Title: Mus musculus Pms1 PMS1 homolog 1, mismatch repair system component [Q8K119]

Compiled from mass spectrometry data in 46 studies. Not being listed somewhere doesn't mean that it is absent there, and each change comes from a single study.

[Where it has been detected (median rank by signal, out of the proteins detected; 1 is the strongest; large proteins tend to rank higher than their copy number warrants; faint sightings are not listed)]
* B cells | no. 2600 of 7500 (1 study)
* pluripotent stem cells | no. 2700 of 7000 (1 study)
* CGR8 cells | no. 2800 of 6000 (1 study)
* spermatogonia | no. 2500 of 4600 (1 study)
* anterior presomitic mesoderm | no. 3300 of 7500 (1 study)
* lymph node T cells | no. 3200 of 7000 (1 study)
* somites | no. 3300 of 7500 (1 study)
* embryonic stem cells | no. 2800 of 5300 (7 studies, 2100 to 4500)
* CD8+ T cells | no. 3400 of 7200 (4 studies, 2700 to 3700)
* blood progenitor cells | no. 3700 of 8300 (1 study)
* embryo | no. 3100 of 5700 (1 study)
* posterior presomitic mesoderm | no. 3600 of 7400 (1 study)
* ML-1 cells | no. 3600 of 7100 (1 study)
* gastruloids | no. 3000 of 5000 (1 study)
* stomach | no. 3800 of 7700 (1 study)
* retinal progenitor cells | no. 3100 of 4700 (1 study)
* head | no. 3600 of 5800 (1 study)
* neocortex | no. 3400 of 5100 (1 study)
* activated B cells | no. 4200 of 7800 (2 studies, 3700 to 4800)
* Ba/F3 cells | no. 3400 of 4900 (1 study)
* Th2 cells | no. 4200 of 7200 (1 study)
* cytotoxic T cells | no. 4000 of 6000 (1 study)
* embryonic fibroblasts | no. 4500 of 6900 (3 studies, 4000 to 4500)
* CD4+ T cells | no. 4800 of 7400 (3 studies, 4600 to 5300)
* intestine | no. 5200 of 8000 (1 study)
* thymus | no. 5200 of 8000 (1 study)
* IMG microglial cells | no. 5400 of 8100 (1 study)
* testis | no. 6000 of 9600 (2 studies, 5900 to 6000)

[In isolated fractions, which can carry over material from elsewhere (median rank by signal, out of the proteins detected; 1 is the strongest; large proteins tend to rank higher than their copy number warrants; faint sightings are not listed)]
* embryonic stem cells, chromatin | no. 1800 of 7900 (1 study)

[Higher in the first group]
* LPS + IL-4 stimulation vs naive [primary B cells from mouse lymph nodes, activated in culture]: 3.4x (n=3)
* LPS and IL-4 (24 h) vs naive [CD19+ B cells sorted from lymph nodes of adult C57BL/6 mice]: 1.7x (n=3)
* anti-CD40 (40 h) vs naive [B cells purified from lymph nodes of adult C57BL/6 mice]: 2.4x (n=3)
* anti-CD40 + IL-4 (40 h) vs naive [B cells purified from lymph nodes of adult C57BL/6 mice]: 4x (n=3)
* anti-IgM (40 h) vs naive [B cells purified from lymph nodes of adult C57BL/6 mice]: 5.7x (n=3)
* anti-IgM + anti-CD40 (40 h) vs naive [B cells purified from lymph nodes of adult C57BL/6 mice]: 7.3x (n=3); this study has 2 more such comparisons
* CD3/CD28 stimulation for 48 h vs not stimulated, Foxk1 knockout [CD8+ T cells from wild-type mice]: 2x (n=4)
* medium from Atg7 knockout adipocytes vs medium from wild type adipocytes, both on high-fat diet [medium conditioned for 24 h by gonadal white adipose tissue adipocytes from high-fat-diet-fed mice]: 2x (n=4)

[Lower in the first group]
* rapamycin vs no rapamycin, both with anti-IgM + anti-CD40 + IL-4 [primary B cells from mouse lymph nodes, activated in culture]: 6.4x (n=3)
* midostaurin (100 nM, 24 h) vs untreated [subcellular fractions of mouse Ba/F3 cells expressing FLT3-ITD in the juxtamembrane domain]: 3x (n=3)
* Elp3 knockout vs control, both with 50 nM rapamycin [mouse EPP2 pancreatic cancer cells with doxycycline-induced Cas9]: 1.6x (n=5)
* liver-specific Uox knockout vs control [kidney of mice with hepatocyte-specific Uox deletion and control mice]: 1.6x (n=6)
* 4F mini-oocytes (day 21) vs in vivo fully grown oocytes [oocyte-like cells (mini-oocytes) induced in culture from mouse embryonic stem cells vs fully grown oocytes collected from ovaries of mice]: 6.8x (n=3)
* LPS vs untreated, in ROSA control knockout cells [RAW264.7-Dox-Cas9 mouse macrophage cells with Cas9 induced by doxycycline]: 1.6x (n=3)